## Caenorhabditis elegans haf-4 (HAlF transporter (PGP related))

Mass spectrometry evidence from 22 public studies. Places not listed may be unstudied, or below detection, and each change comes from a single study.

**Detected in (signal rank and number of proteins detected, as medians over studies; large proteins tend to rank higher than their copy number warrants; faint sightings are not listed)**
- young adult — no. 510 of 5200 (2 studies, 310 to 700)
- intestine — no. 540 of 2100 (1 study)
- larva — no. 670 of 3300 (1 study)
- whole animal — no. 1100 of 5000 (3 studies, 290 to 1300)
- adult worm — no. 810 of 2100 (1 study)
- whole body — no. 1300 of 5100 (3 studies, 230 to 2100)
- L4 larva — no. 850 of 1700 (1 study)
- whole worm — no. 810 of 1400 (1 study)
- dauer larva — no. 1300 of 3100 (1 study)
- whole organism — no. 2000 of 4100 (6 studies, 1600 to 2900)

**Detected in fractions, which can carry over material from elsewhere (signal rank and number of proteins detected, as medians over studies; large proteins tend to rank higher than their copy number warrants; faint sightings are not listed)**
- whole-animal lysate, insoluble fraction — no. 600 of 2700 (1 study)
- whole animal, insoluble fraction — no. 860 of 3900 (1 study)
- whole animal, polysomes — no. 790 of 2900 (1 study)

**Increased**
- whole daf-2(e1370) mutant Caenorhabditis elegans larvae; L3 larvae (exiting dauer) vs dauer larvae: 3.6-fold (n=3)
- whole adult C. elegans worms; day 5 vs day 1 of adulthood, wild type: 1.8-fold (n=4)
- whole adult C. elegans worms; day 15 vs day 1 of adulthood, wild type: 1.7-fold (n=4)

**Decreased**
- single whole adult Caenorhabditis elegans worms; adult day 10 vs adult day 1: 2.3-fold (n=10)
- single whole adult Caenorhabditis elegans worms; adult day 5 vs adult day 1: 1.7-fold (n=11)
- whole L1 larvae of Caenorhabditis elegans (wild type N2); UV-B (60 mJ/cm2, 6 h) vs mock treatment: 2.1-fold (n=5)
- whole L1 larvae of Caenorhabditis elegans lin-52(n771) mutants; UV-B (60 mJ/cm2, 6 h) vs mock treatment: 2-fold (n=5)
- insoluble protein aggregates from Caenorhabditis elegans; day 6 vs day 0, wild type: 2.1-fold (n=3)
- soluble fraction of lysate from non-synchronized hsp-17 deletion Caenorhabditis elegans heated at 37 °C; added Sip1 vs no added chaperone: 3.2-fold (n=4)
- whole adult C. elegans worms; daf-2(e1370) vs wild type, both at day 15 of adulthood: 1.7-fold (n=4)

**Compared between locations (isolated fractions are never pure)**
- Caenorhabditis elegans; gonad vs intestine, tissue pooled from five worms: quantified only in intestine, 5 worms (n=4)
- Caenorhabditis elegans; gonad vs intestine: quantified only in intestine (n=3)